# PE P-40:0

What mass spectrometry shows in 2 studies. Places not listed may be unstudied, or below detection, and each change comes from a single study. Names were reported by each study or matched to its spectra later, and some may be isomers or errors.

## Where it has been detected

- distal colon (Rattus norvegicus) — 1 study
- cultured cells (Trypanosoma brucei brucei) — 1 study

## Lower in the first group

- MMV689028 (0.5 µM, 5 h) vs DMSO [cultured bloodstream-form Trypanosoma brucei brucei strain 427 cells]: 2.2× (n=4)